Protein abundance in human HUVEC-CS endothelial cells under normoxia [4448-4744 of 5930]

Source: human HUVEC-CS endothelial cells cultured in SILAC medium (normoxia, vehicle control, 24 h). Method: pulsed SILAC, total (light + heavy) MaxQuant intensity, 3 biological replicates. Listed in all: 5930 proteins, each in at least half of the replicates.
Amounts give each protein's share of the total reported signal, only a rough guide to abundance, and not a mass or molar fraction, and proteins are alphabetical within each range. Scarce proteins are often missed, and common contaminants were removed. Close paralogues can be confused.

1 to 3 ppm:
ABCB7
ABHD3
ABHD5
ACBD6
ADA
ADGRE5
AIFM2
ALKBH3
ANAPC16
ANAPC2
ANKS1A
AP1S2
AP5Z1
APIP
ARFRP1
ARHGAP45
ARSA
ASAP1
ASB6
ASF1B
ASXL1
ATG101
B4GALT5
BBX
BET1
BLOC1S2
BLOC1S6
BLTP3B
BPNT2
BRCA1
BRD3
BRD7
BRD8
BRI3BP
BTN2A1
C3
CAPN15
CASC3
CASP4
CCDC32
CCNA2
CCNK
CCNL2
CCNY
CDC16
CDC25C
CDS2
CENPN
CFDP1
CHCHD6
CHID1
CHKA
CHMP7
CHTF8
CHUK
COL7A1
COMMD2
COPRS
COQ3
CREG1
CUTC
CYP27A1
DDX59
DESI1
DHRS4/DHRS4L1
DHX34
DOCK9
DSN1
DYNC2H1
E2F4
EIF2AK4
EIF4ENIF1
ELFN2
ENDOD1
EP300
EPM2AIP1
ERCC3
ETNK1
EXOC6
FAM118B
FAM168B
FAM177A1
FASTKD1
FBXO3
FIBP
FOXJ3
FOXK2
GCFC2
GEMIN2
GET4
GNAI1
GNB1L
GNG10
GOLGA1
GPAA1
GPAT4
GPR89B/GPR89A
GRK2
GSKIP
GSTT2B/GSTT2
GTF3C2
HAUS4
HAUS7
HDAC6
HPF1
ID3
IFIT5
IKBKB
ING5
INO80D
INTS4
IRAK1
IRF2BP1
JUN
JUND
KCTD3
KIF18A
KIF20B
LARS2
LAT2
LATS1
LENG1
LGALS8
LMAN2L
LMO7
LONP2
LPCAT2
LRRC1
LRRC8A
MAFF
MAP3K6
MAP4K2
MAPK7
MARK3
MARS2
MECP2
MED27
MEN1
MGMT
MIA2
MMACHC
MPI
MRC2
MRM1
MRM3
MRPL33
MRPS21
MRPS33
MSMO1
MTCL2
MTFP1
MTIF2
MTM1
MYL6B
MYO19
MYO5A
MYORG
NACC1
NADK
NANP
NDUFS4
NEK9
NFYB
NISCH
NOL3
NPEPL1
NUDT16L1
OBI1
OCC1
OSBPL11
OSMR
P4HTM
PANK2
PARP2
PCCB
PCIF1
PDCD2
PDK1
PDP1
PHF8
PHKG2
PHLDA1
PIK3C2A
PLAU
PLD2
PMF1
POGK
POGLUT1
POLR1H
POLR3D
POLR3E
POMP
POP4
POP5
POP7
PPP1R11
PPP2R5C
PPP4R3B
PPP6R2
PSMG4
PUM2
PUS7L
PYGO2
PYURF
RAB12
RAB2B
RAB3A/RAB3C
REEP5
RELL1
RHOT1
RHPN2
RIOX1
RNASEH2A
RNASEH2B
RNF138
RNF220
RNF31
RNF34
RPP40
RPS6KB1
RPUSD4
RRAGA
SAMD4A
SCO2
SELENOS
SETD7
SH3D19
SHQ1
SIN3B
SLC12A9
SLC29A1
SMAD5
SMYD2
SNIP1
SPA17
SPAST
SPICE1
SPINDOC
SPOUT1
SPRY4
SQLE
SRFBP1
STK11IP
STK38L
STX16
SUPT20H
SUV39H1
SYNPO
SYNRG
TADA1
TAF6L
TAF9
TAGLN
TANGO6
TBC1D10A
TBC1D22A
TBC1D23
TCEAL3
TCP11L1
TENT4B
TFE3
TIMM21
TIMM22
TIMM29
TIMMDC1
TMEM192
TNRC6A
TRAPPC10
TRAPPC12
TRUB2
TSC2
TST
TTI2
UAP1L1
UBE2D1/UBE2D4
UBE2J1
UBQLN4
UCK1
UFSP2
USP33
VHL
VMA12
VMA22
VPS72
WDR48
WDR89
XRN1
YIPF4
YTHDC1
ZCRB1
ZFAND1
ZNF131
ZNF24
ZNF512B
ZNF800
ZNG1A/ZNG1B/ZNG1E/…
ZZEF1